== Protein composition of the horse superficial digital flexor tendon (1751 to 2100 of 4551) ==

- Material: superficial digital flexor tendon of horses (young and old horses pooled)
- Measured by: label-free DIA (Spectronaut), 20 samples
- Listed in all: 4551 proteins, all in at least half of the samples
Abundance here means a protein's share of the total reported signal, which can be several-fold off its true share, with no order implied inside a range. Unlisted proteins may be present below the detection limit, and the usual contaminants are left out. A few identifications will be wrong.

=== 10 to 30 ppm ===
- Ig-like domain-containing protein (A0A3Q2HY39)
- Cytochrome c oxidase subunit 6C (A0A3Q2IAA5)
- Ig-like domain-containing protein (A0A5F5PTR6)
- Small ribosomal subunit protein uS14 (A0A9L0T8X5)
- Acetyl-CoA acyltransferase 1 (ACAA1) [A0A9L0RN67]
- ATP-citrate synthase (ACLY) [A0A3Q2HPV4]
- Cytoplasmic aconitate hydratase (ACO1) [A0A3Q2I8C9]
- Disintegrin and metalloproteinase domain-containing protein 10 (ADAM10) [F6U6V3]
- Acireductone dioxygenase (ADI1) [F7AWR4]
- Adenylosuccinate synthetase isozyme 2 (ADSS2) [A0A9L0T0V1]
- AFG3 like matrix AAA peptidase subunit 2 (AFG3L2) [A0A3Q2GTN7]
- 1-acylglycerol-3-phosphate O-acyltransferase 2 (AGPAT2) [F7D020]
- Axin interactor, dorsalization associated (AIDA) [F7BHT1]
- Adenylate kinase 4, mitochondrial (AK4) [F7AWU9]
- Delta-aminolevulinic acid dehydratase (ALAD) [A0A9L0RDT1]
- N-acetylglucosamine-6-phosphate deacetylase (AMDHD2) [A0A9L0RTH9]
- Anoctamin (ANO6) [A0A9L0S1N2]
- AP-3 complex subunit beta (AP3B1) [F6TRW4]
- Adaptor related protein complex 3 subunit sigma 1 (AP3S1) [A0A3Q2GVS5]
- Acylamino-acid-releasing enzyme (APEH) [A0A9L0T0T0]
- Apolipoprotein A-II (APOA2) [A0A9L0R4P3]
- Apolipoprotein C-III (APOC3) [P0DN28]
- Armadillo repeat containing 10 (ARMC10) [A0A9L0RAB4]
- Ubiquitin-like-conjugating enzyme ATG3 (ATG3) [A0A3Q2L0A4]
- Calcium-transporting ATPase (ATP2B1) [F6YKS7]
- ATP synthase F1 subunit epsilon (ATP5F1E) [A0A9L0RQ79]
- ATPase inhibitor, mitochondrial (ATP5IF1) [F6ZXT0]
- ATPase H+ transporting V0 subunit d1 (ATP6V0D1) [A0A9L0R7W8]
- V-type proton ATPase subunit G (ATP6V1G1) [A0A3Q2IGG6]
- BAG family molecular chaperone regulator 1 (BAG1) [F6S0E7]
- 3-methyl-2-oxobutanoate dehydrogenase (2-methylpropanoyl-transferring) (BCKDHB) [A0A9L0SWD4]
- BCL2 associated transcription factor 1 (BCLAF1) [A0A3Q2I4H0]
- Biotinidase (BTD) [A0A9L0SSE8]
- eIF5-mimic protein 1 (BZW2) [A0A3Q2HTZ8]
- Complement component C6 (C6) [F6YQL3]
- Complement C7 (C7) [A0A3Q2H319]
- Chromosome 7 C11orf54 homolog (C7H11orf54) [A0A9L0RJN7]
- Cell cycle associated protein 1 (CAPRIN1) [A0A5F5PSJ5]
- Cytosolic arginine sensor for mTORC1 subunit 1 (CASTOR1) [A0A9L0SDL0]
- Chromobox 1 (CBX1) [F6W843]
- Coiled-coil domain-containing protein 22 (CCDC22) [A0A9L0RRP9]
- Coiled-coil domain containing 6 (CCDC6) [A0A9L0S9Z4]
- Coiled-coil domain containing 9 (CCDC9) [F6VWT8]
- Coiled-coil domain-containing protein 93 (CCDC93) [F6VF38]
- T-complex protein 1 subunit beta (CCT2) [F6TK05]
- CD2 associated protein (CD2AP) [A0A3Q2IEX7]
- CD302 antigen (CD302) [F7DBL8]
- CD68 molecule (CD68) [F6XDV4]
- Cytidine deaminase (CDA) [A0A9L0TJZ7]
- Cell division cycle 5 like (CDC5L) [A0A9L0T9L4]
- CDP-diacylglycerol--inositol 3-phosphatidyltransferase (CDIPT) [A0A9L0TAQ4]
- Protein kinase domain-containing protein (CDK11) [F6QCC7]
- CDK5 regulatory subunit associated protein 3 (CDK5RAP3) [A0A3Q2H1U8]
- Phosphatidate cytidylyltransferase (CDS2) [A0A9L0SZQ6]
- CUGBP Elav-like family member 1 (CELF1) [A0A9L0RPJ9]
- Charged multivesicular body protein 1a (CHMP1A) [A0A9L0TP85]
- Charged multivesicular body protein 2a (CHMP2A) [F6PUX8]
- Charged multivesicular body protein 5 (CHMP5) [A0A5F5PNR8]
- Charged multivesicular body protein 6 (CHMP6) [F6SFH9]
- Calcineurin B homologous protein 1 (CHP1) [A0A9L0TR70]
- Anamorsin (CIAPIN1) [F7D4L1]
- CDGSH iron sulfur domain 1 (CISD1) [A0A5F5PM81]
- Claudin (CLDN5) [A0A9L0TDG5]
- Clathrin interactor 1 (CLINT1) [A0A3Q2HGJ5]
- CAP-Gly domain containing linker protein 2 (CLIP2) [A0A9L0SJ32]
- Secretory carrier-associated membrane protein (CLK2) [F7CP69]
- 2',3'-cyclic-nucleotide 3'-phosphodiesterase (CNP) [A0A5F5PLR4]
- Collagen type XVI alpha 1 chain (COL16A1) [A0A9L0R5Y4]
- Collagen type IV alpha 6 chain (COL4A6) [A0A5F5Q253]
- Collagen type V alpha 3 chain (COL5A3) [A0A9L0S3F4]
- COMM domain-containing protein 5 (COMMD5) [A0A5F5PZL0]
- COMM domain containing 7 (COMMD7) [A0A9L0R8B9]
- COP9 signalosome complex subunit 6 (COPS6) [A0A9L0QZ48]
- Coenzyme Q7, hydroxylase (COQ7) [F6YA13]
- Carboxypeptidase N subunit 2 (CPN2) [F6QFD9]
- Carboxypeptidase Q (CPQ) [A0A3Q2HC40]
- cAMP responsive element binding protein 1 (CREB1) [F7ALB5]
- Cathepsin K (CTSK) [A0A9L0QYF4]
- CutA divalent cation tolerance homolog (CUTA) [A0A9L0RZQ3]
- Copper homeostasis protein cutC homolog (CUTC) [A0A9L0SAN9]
- Plasma membrane ascorbate-dependent reductase CYBRD1 (CYBRD1) [A0A9L0RGX1]
- Cytochrome c (CYCS) [F7D4V9]
- Deoxycytidine kinase (DCK) [A0A9L0RAP3]
- dimethylargininase (DDAH1) [A0A3Q2GZF3]
- DENN domain containing 10 (DENND10) [F7ALN0]
- Dehydrogenase/reductase 11 (DHRS11) [A0A9L0SVC9]
- RNA helicase (DHX15) [A0A9L0SH92]
- Dickkopf WNT signaling pathway inhibitor 3 (DKK3) [F6WE78]
- Distal membrane arm assembly component 2 like (DMAC2L) [A0A9L0S894]
- DnaJ heat shock protein family (Hsp40) member A2 (DNAJA2) [A0A9L0T557]
- DnaJ homolog subfamily B member 11 (DNAJB11) [A0A9L0SFQ1]
- DnaJ heat shock protein family (Hsp40) member B4 (DNAJB4) [F6PM07]
- Dedicator of cytokinesis 9 (DOCK9) [A0A3Q2LJJ0]
- DR1 associated protein 1 (DRAP1) [A0A5F5PEE1]
- Dynein light intermediate chain (DYNC1LI1) [F7DBE9]
- Protein Hikeshi (EED) [A0A5F5PGV4]
- EF-hand domain family member D1 (EFHD1) [F6YYY0]
- Receptor protein-tyrosine kinase (EGFR) [A0A3Q2I5Q7]
- eIF-2B GDP-GTP exchange factor subunit epsilon (EIF2B5) [F6ZEW5]
- Eukaryotic translation initiation factor 3 subunit D (EIF3D) [F6VVG6]
- ATP-dependent RNA helicase (EIF4A2) [A0A9L0RLT1]
- Eukaryotic translation initiation factor 5 (EIF5) [F6RT71]
- Eukaryotic translation initiation factor 5B (EIF5B) [A0A9L0SWS0]
- Elongin B (ELOB) [A0A3Q2HMR3]
- Protein 4.1 (EPB41) [F6UPJ3]
- receptor protein-tyrosine kinase (EPHB2) [A0A5F5PP73]
- Glutamyl-prolyl-tRNA synthetase 1 (EPRS1) [A0A3Q2LSB2]
- MHC class II antigen (Eqca-DQA1) [F6YG75]
- Endoplasmic reticulum aminopeptidase 1 (ERAP1) [A0A9L0QXU6]
- ELKS/RAB6-interacting/CAST family member 1 (ERC1) [F6PID4]
- Coagulation factor IX (F9) [F6RFT9]
- Protein FAM162A (FAM162A) [A0A9L0S323]
- High affinity immunoglobulin epsilon receptor subunit gamma (FCER1G) [A0A9L0S078]
- IgG receptor FcRn large subunit p51 (FCGRT) [A0A9L0T9P6]
- Four and a half LIM domains 2 (FHL2) [F6Z272]
- Four and a half LIM domains protein 5 (FHL5) [A0A9L0RGE2]
- Pre-mRNA 3'-end-processing factor FIP1 (FIP1L1) [F7DYB4]
- FLII actin remodeling protein (FLII) [A0A9L0QYJ1]
- Secreted frizzled-related protein 3 (FRZB) [F6WNV3]
- FMR1 autosomal homolog 2 (FXR2) [A0A9L0S6B9]
- Galactokinase 1 (GALK1) [F7DHW2]
- 1,4-alpha-glucan-branching enzyme (GBE1) [Q6EAS5]
- Guided entry of tail-anchored proteins factor 4 (GET4) [A0A9L0TQE0]
- GDP-L-fucose synthase (GFUS) [A0A9L0SGG2]
- Growth hormone inducible transmembrane protein (GHITM) [K9K4F5]
- glutaminase (GLS) [A0A9L0SIH8]
- Glia maturation factor (GMFG) [A0A9L0SM79]
- GMP synthase (glutamine-hydrolyzing) (GMPS) [A0A3Q2LB47]
- Guanine nucleotide-binding protein subunit alpha-11 (GNA11) [A0A9L0R0B4]
- Golgi associated PDZ and coiled-coil motif containing (GOPC) [A0A9L0RGQ4]
- G protein pathway suppressor 1 (GPS1) [F6PQG5]
- Eukaryotic peptide chain release factor GTP-binding subunit (GSPT1) [F6YDK2]
- guanylate kinase (GUK1) [A0A3Q2GWY9]
- Beta-glucuronidase (GUSB) [F7CWM6]
- Histone deacetylase 1 (HDAC1) [A0A9L0THI4]
- 3-hydroxyisobutyryl-CoA hydrolase (HIBCH) [F7CEN7]
- Histidine triad nucleotide binding protein 2 (HINT2) [A0A9L0R5T6]
- Huntingtin interacting protein 1 (HIP1) [A0A3Q2I4J6]
- heme oxygenase (biliverdin-producing) (HMOX2) [F6Z702]
- Hook microtubule tethering protein 3 (HOOK3) [A0A9L0SJP7]
- Hippocalcin-like protein 1 (HPCAL1) [A0A5F5PVD2]
- Estradiol 17-beta-dehydrogenase 11 (HSD17B11) [A0A9L0RMI0]
- Hydroxysteroid 17-beta dehydrogenase 8 (HSD17B8) [A0A5F5PX36]
- Hydroxysteroid dehydrogenase-like protein 2 (HSDL2) [F6PQF9]
- Intercellular adhesion molecule 1 (ICAM1) [A0A9L0TK47]
- Isocitrate dehydrogenase (IDH2) [A0A5F5PUT8]
- Insulin like growth factor binding protein acid labile subunit (IGFALS) [A0A3Q2LBE4]
- Insulin-like growth factor-binding protein 3 (IGFBP3) [A0A9L0RH73]
- Insulin-like growth factor-binding protein 5 (IGFBP5) [F7ALY5]
- Immunoglobulin heavy constant epsilon (IGHE) [A0A9L0S2W4]
- Isochorismatase domain-containing protein 2 (ISOC2) [F6TAP4]
- Integrin subunit alpha 2 (ITGA2) [A0A9L0RY85]
- Integrin subunit alpha 9 (ITGA9) [A0A9L0SIZ9]
- Interacts with SUPT6H, CTD assembly factor 1 (IWS1) [A0A3Q2KM84]
- Junctional adhesion molecule 3 (JAM3) [A0A9L0TJ41]
- Jupiter microtubule associated homolog 2 (JPT2) [A0A9L0S865]
- Kinesin light chain (KLC1) [A0A9L0RPB1]
- Keratin, type II cytoskeletal 8 (KRT8) [A0A5F5PVN6]
- Kynurenine--oxoglutarate transaminase 3 (KYAT3) [A0A3Q2HAK8]
- Lipocalin 2 (LCN2) [A0A9L0SSR4]
- Leukocyte cell derived chemotaxin 2 (LECT2) [A0A3Q2HHG3]
- Cytochrome b-c1 complex subunit 6 (LOC100051878) [A0A9L0TQM9]
- PrdX deacylase domain-containing protein 1 (LOC100052533) [F6VJ01]
- NIPSNAP domain-containing protein (LOC100060997) [A0A9L0T788]
- Ig-like domain-containing protein (LOC100061707) [A0A3Q2GX00]
- NmrA-like domain-containing protein (LOC100067916) [A0A9L0SLD8]
- Uncharacterized protein (LOC100068297) [F6WS35]
- Ig-like domain-containing protein (LOC102150150) [A0A3Q2H088]
- Lysophosphatidic acid receptor 1 (LPAR1) [F6X103]
- LRRN4 C-terminal like (LRRN4CL) [A0A9L0THZ9]
- U6 snRNA-associated Sm-like protein LSm2 (LSM2) [F7BP16]
- Leucine zipper transcription factor-like protein 1 (LZTFL1) [A0A3Q2H887]
- Microtubule associated protein 1S (MAP1S) [F7CBN7]
- Dual specificity mitogen-activated protein kinase kinase 1 (MAP2K1) [A0A9L0T611]
- Microtubule-associated protein RP/EB family member 2 (MAPRE2) [A0A9L0S1G0]
- Methionine adenosyltransferase 2 subunit beta (MAT2B) [A0A3Q2HF08]
- Muscleblind like splicing regulator 1 (MBNL1) [A0A3Q2KJM6]
- Malic enzyme (ME2) [A0A9L0S922]
- LRP chaperone MESD (MESD) [A0A9L0RLD7]
- MICOS complex subunit MIC13 (MICOS13) [F6R4Q2]
- Ubiquitin carboxyl-terminal hydrolase (MINDY1) [F6Y5P3]
- Multiple inositol polyphosphate phosphatase 1 (MINPP1) [A0A9L0TIY7]
- MOB kinase activator 2 (MOB2) [A0A9L0SL52]
- Mannose receptor C-type 1 (MRC1) [A0A3Q2KUR5]
- Mitochondrial ribosomal protein S36 (MRPS36) [A0A9L0RGB4]
- Ribosome assembly factor mrt4 (MRTO4) [F6PJE5]
- Peptide-methionine (R)-S-oxide reductase (MSRB2) [F6SG40]
- Cytochrome c oxidase subunit 1 (MT-CO1) [P48659]
- NADH-ubiquinone oxidoreductase chain 1 (MT-ND1) [P48652]
- Mitochondrial amidoxime reducing component 2 (MTARC2) [F7BNX8]
- Mitochondrial carrier 2 (MTCH2) [A0A9L0SNN1]
- Metaxin 2 (MTX2) [A0A9L0SY25]
- Matrix remodeling-associated protein 8 (MXRA8) [F6UG31]
- Myosin IB (MYO1B) [A0A3Q2LKU9]
- NEDD8-activating enzyme E1 regulatory subunit (NAE1) [A0A9L0RPT4]
- N-acetyl-D-glucosamine kinase (NAGK) [A0A3Q2HGK0]
- Gamma-soluble NSF attachment protein (NAPG) [A0A9L0TM43]
- Neurocalcin-delta (NCALD) [F6SI58]
- NADH dehydrogenase [ubiquinone] 1 alpha subcomplex subunit 10, mitochondrial (NDUFA10) [A0A9L0RXI2]
- NADH dehydrogenase [ubiquinone] 1 beta subcomplex subunit 11, mitochondrial (NDUFB11) [A0A9L0RT56]
- NADH dehydrogenase [ubiquinone] 1 beta subcomplex subunit 5, mitochondrial (NDUFB5) [F7CB31]
- NADH:ubiquinone oxidoreductase subunit V3 (NDUFV3) [A0A3Q2IDS9]
- Nuclear factor 1 (NFIC) [A0A3Q2HZZ1]
- NF-kappa-B inhibitor alpha (NFKBIA) [F6UAP0]
- Nuclear transcription factor Y subunit gamma (NFYC) [A0A3Q2H5Y4]
- NHL repeat containing 3 (NHLRC3) [A0A3Q2HFE4]
- Ribonucloprotein (NHP2) [F6UVH5]
- NIF3-like protein 1 (NIF3L1) [F6UUP6]
- NmrA-like family domain-containing protein 1 (NMRAL1) [F6Z832]
- proton-translocating NAD(P)(+) transhydrogenase (NNT) [A0A3Q2HVB4]
- Nurim (NRM) [F6WIG4]
- NudC domain containing 2 (NUDCD2) [A0A9L0RYB8]
- U8 snoRNA-decapping enzyme (NUDT16) [A0A9L0RQ57]
- Cleavage and polyadenylation specificity factor subunit 5 (NUDT21) [A0A9L0R2V1]
- diphosphoinositol-polyphosphate diphosphatase (NUDT3) [A0A9L0RH04]
- diphosphoinositol-polyphosphate diphosphatase (NUDT4) [F7A2L7]
- Out at first protein homolog (OAF) [F6TA04]
- Obg-like ATPase 1 (OLA1) [A0A9L0RQ09]
- Oligosaccharyltransferase complex subunit (OSTC) [A0A9L0RX84]
- ubiquitinyl hydrolase 1 (OTUB1) [A0A3Q2HFD7]
- Polyadenylate-binding protein (PABPC4) [F6Z154]
- Protein associated with LIN7 2, MAGUK p55 family member (PALS2) [A0A9L0TFC1]
- PEST proteolytic signal-containing nuclear protein (PCNP) [A0A9L0TDJ5]
- protein disulfide-isomerase (PDIA5) [A0A3Q2GXP8]
- Pyruvate dehydrogenase phosphatase regulatory subunit (PDPR) [F6YND8]
- Pyridoxal dependent decarboxylase domain containing 1 (PDXDC1) [A0A3Q2HK96]
- PDZ domain-containing protein 11 (PDZD11) [A0A9L0SX68]
- phosphoribosylformylglycinamidine synthase (PFAS) [F7DW21]
- Prefoldin subunit 5 (PFDN5) [A0A3Q2I677]
- Phosphoglycerate kinase 2 (PGK2) [Q8MIF7]
- Phosphoglucomutase 2 like 1 (PGM2L1) [A0A9L0RZS5]
- Phosphatidylinositol binding clathrin assembly protein (PICALM) [F7D8Z8]
- Peptidyl-prolyl cis-trans isomerase (PIN4) [A0A9L0SJK0]
- Phospholipase A2 activating protein (PLAA) [F7CG24]
- Phospholipase B-like (PLBD2) [F6X085]
- Plasminogen receptor with a C-terminal lysine (PLGRKT) [F7D2X9]
- Phosphomannomutase (PMM2) [A0A9L0S2J6]
- Inorganic pyrophosphatase (PPA1) [A0A3Q2LDC2]
- peptidylprolyl isomerase (PPID) [F7DFM9]
- Peptidyl-prolyl cis-trans isomerase (PPIH) [A0A3Q2ICA3]
- Peptidyl-prolyl cis-trans isomerase (PPIL3) [K9K2X2]
- Protein phosphatase 1G (PPM1G) [F6Z8G6]
- Protein phosphatase methylesterase 1 (PPME1) [A0A9L0ST10]
- cAMP-dependent protein kinase catalytic subunit alpha (PRKACA) [A0A3Q2IEW5]
- cAMP-dependent protein kinase catalytic subunit beta (PRKACB) [A0A3Q2I052]
- Protein kinase cAMP-dependent type II regulatory subunit beta (PRKAR2B) [A0A9L0TB81]
- Paired related homeobox 1 (PRRX1) [F6WAC4]
- Periaxin (PRX) [A0A3Q2I4C1]
- Proteasome subunit beta (PSMB5) [A0A5F5Q1R3]
- Proteasome subunit beta (PSMB8) [F6Z8V2]
- Polypyrimidine tract binding protein 3 (PTBP3) [A0A3Q2I389]
- Focal adhesion kinase 1 (PTK2) [A0A3Q2I072]
- Protein tyrosine phosphatase 4A2 (PTP4A2) [A0A9L0R8Z1]
- Receptor-type tyrosine-protein phosphatase alpha (PTPRA) [F6ZSG4]
- peptidyl-tRNA hydrolase (PTRHD1) [A0A9L0RG00]
- Purine rich element binding protein B (PURB) [A0A9L0SWZ6]
- PYD and CARD domain containing (PYCARD) [F6RLH2]
- Queuosine 5'-phosphate N-glycosylase/hydrolase (QNG1) [F6QKJ2]
- Ras-related protein Rab-1A (RAB1A) [A0A9L0T4E3]
- Ras-related protein Rab-8B (RAB8B) [K9K4B2]
- RAD21 cohesin complex component (RAD21) [A0A9L0RSR8]
- Retinoic acid induced 14 (RAI14) [F6TNI0]
- Ran GTPase activating protein 1 (RANGAP1) [A0A9L0TE36]
- RB binding protein 9, serine hydrolase (RBBP9) [F6U6W8]
- RNA binding motif protein 4B (RBM4B) [F6VSG0]
- RNA binding protein, mRNA processing factor (RBPMS) [A0A3Q2GU43]
- RELA proto-onco, NF-kB subunit (RELA) [F7B9X5]
- Ras homolog family member G (RHOG) [A0A9L0RB59]
- mRNA cap guanine-N7 methyltransferase (RNMT) [A0A9L0SAD1]
- Ro60, Y RNA binding protein (RO60) [F7AA69]
- Large ribosomal subunit protein uL16 (RPL10) [F7AYR2]
- Ribosomal protein L15 (RPL15) [F6RMA4]
- Large ribosomal subunit protein eL28 (RPL28) [A0A9L0RPN6]
- 60S ribosomal protein L32 (RPL32) [A0A9L0SPZ7]
- 40S ribosomal protein S15 (RPS15) [A0A9L0R4E5]
- Ribosomal protein S6 kinase (RPS6KA3) [A0A9L0RJJ0]
- Ribosome biogenesis regulatory protein (RRS1) [F6PSS0]
- RNA transcription, translation and transport factor protein (RTRAF) [A0A9L0STV5]
- RWD domain containing 4 (RWDD4) [A0A5F5Q217]
- Serum amyloid A protein (SAA1) [P19857]
- Phosphatidylinositol-3-phosphatase SAC1 (SACM1L) [A0A3Q2HZD0]
- Spliceosome associated factor 3, U4/U6 recycling protein (SART3) [F7C5Y4]
- Somatomedin B and thrombospondin type 1 domain containing (SBSPON) [A0A9L0TI04]
- Sec1 family domain containing 1 (SCFD1) [F7CTQ1]
- Carboxypeptidase (SCPEP1) [F7ACF3]
- Syndecan (SDC4) [A0A9L0RVY5]
- Serpin family A member 10 (SERPINA10) [F6SUS2]
- Serpin B6 (SERPINB6) [A0A9L0SEM8]
- Sidoreflexin (SFXN1) [A0A9L0R0H0]
- Small glutamine rich tetratricopeptide repeat co-chaperone alpha (SGTA) [A0A9L0RBH6]
- Ig-like domain-containing protein (SIRPA) [A0A3Q2KN11]
- Amino acid transporter (SLC1A5) [F7AIP7]
- SAFB like transcription modulator (SLTM) [A0A3Q2L4S7]
- SWI/SNF related, matrix associated, actin dependent regulator of chromatin, subfamily e, member 1 (SMARCE1) [A0A9L0TPM4]
- WD40 repeat-containing protein SMU1 (SMU1) [A0A9L0RVU7]
- Gamma-synuclein (SNCG) [A0A9L0RMF5]
- Sushi, nidogen and EGF like domains 1 (SNED1) [F6RXB8]
- U1 small nuclear ribonucleoprotein C (SNRPC) [A0A5F5PKW6]
- Sorting nexin (SNX6) [A0A9L0TTN2]
- Sorbin and SH3 domain containing 3 (SORBS3) [F6SP93]
- SPRY domain-containing protein 7 (SPRYD7) [A0A9L0RZN7]
- Signal recognition particle 19 kDa protein (SRP19) [A0A9L0RB03]
- Arsenite-resistance protein 2 (SRRT) [F6SGX1]
- Serine and arginine rich splicing factor 9 (SRSF9) [A0A9L0T0D3]
- Stabilin 1 (STAB1) [A0A9L0RZV9]
- STEAP3 metalloreductase (STEAP3) [F7ACD8]
- non-specific serine/threonine protein kinase (STK26) [F7BNN7]
- Serine/threonine kinase 38 like (STK38L) [A0A9L0SF89]
- Syntaxin 12 (STX12) [F6SMP0]
- Sad1 and UNC84 domain containing 1 (SUN1) [F6RJG8]
- Synaptopodin (SYNPO) [A0A3Q2HD71]
- Transcription elongation factor (TCEA1) [A0A3Q2L1U2]
- Testin (TES) [A0A3Q2HNH7]
- Protein-glutamine gamma-glutamyltransferase 2 (TGM2) [F7DA17]
- Thimet oligopeptidase (THOP1) [A0A9L0S214]
- TIA1 cytotoxic granule associated RNA binding protein (TIA1) [A0A9L0RBP3]
- TIA1 cytotoxic granule associated RNA binding protein like 1 (TIAL1) [A0A3Q2I6E1]
- Talin 2 (TLN2) [F6YKI1]
- Transmembrane protein 106B (TMEM106B) [A0A9L0RCV8]
- Transmembrane protein 11 (TMEM11) [A0A9L0TDM4]
- Transmembrane protein 33 (TMEM33) [A0A9L0TPF8]
- Tropomodulin 2 (TMOD2) [A0A9L0S6P5]
- Tenomodulin (TNMD) [Q95M14]
- Transportin 1 (TNPO1) [A0A9L0RSQ9]
- Target of myb1 membrane trafficking protein (TOM1) [F6SCH8]
- DNA topoisomerase 2 (TOP2B) [A0A9L0S7P4]
- Nucleoprotein TPR (TPR) [F6Y257]
- Tripartite motif containing 47 (TRIM47) [F6YJP4]
- TSC22 domain family protein 3 (TSC22D3) [A0A9L0T4J1]
- Translin-associated protein X (TSNAX) [A0A9L0TPT2]
- Tubulin beta chain (TUBB3) [A0A3Q2HYQ0]
- Tubulin gamma chain (TUBG2) [A0A9L0TL99]
- Splicing factor U2AF subunit (U2AF2) [A0A9L0S799]
- SUMO-activating enzyme subunit 2 (UBA2) [F7CZK0]
- E1 ubiquitin-activating enzyme (UBA6) [A0A9L0SA42]
- UDP-glucose glycoprotein glucosyltransferase 1 (UGGT1) [A0A3Q2GVI2]
- Unc-45 myosin chaperone A (UNC45A) [F6ZCS6]
- UPF1 RNA helicase and ATPase (UPF1) [A0A9L0R6B9]
- Cytochrome b-c1 complex subunit 7 (UQCRB) [F6Z0Q3]
- Vesicle-associated membrane protein 2 (VAMP2) [A0A5F5PLH1]
- Prefoldin subunit 3 (VBP1) [A0A3Q2LR25]
- Pantetheinase (VNN1) [F6Z129]
- VPS26 retromer complex component B (VPS26B) [F6USC4]
- Vesicle trafficking 1 (VTA1) [A0A9L0RNQ0]
- WW domain binding protein 11 (WBP11) [F6SFT5]
- WD repeat domain 5 (WDR5) [A0A9L0T330]
- X-ray repair cross complementing 1 (XRCC1) [F7DPA6]
- X-ray repair cross complementing 5 (XRCC5) [A0A9L0T516]
- Tyrosine-protein kinase (YES1) [A0A9L0R9A5]
- Zinc finger CCCH domain-containing protein 15 (ZC3H15) [F6PSI1]